SRP54, Note:Similar to SRP54 Signal recognition particle subunit SRP54 (Yarrowia lipolytica (strain CLIB 122 / E 150)) in Yarrowia lipolytica [YALI_ATCC20460_F001690.1]

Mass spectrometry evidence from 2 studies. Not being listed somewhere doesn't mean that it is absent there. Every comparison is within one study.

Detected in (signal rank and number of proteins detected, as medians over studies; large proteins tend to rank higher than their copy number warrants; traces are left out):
• cultured cells | rank 1100 of 4300 (2 studies, 850 to 1300)

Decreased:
• Yarrowia lipolytica W29 cells in a time-course culture; 29 h vs 8 h: 1.4x (n=2)
• Yarrowia lipolytica W29 cells in a time-course culture; 50 h vs 8 h: 1.4x (n=3)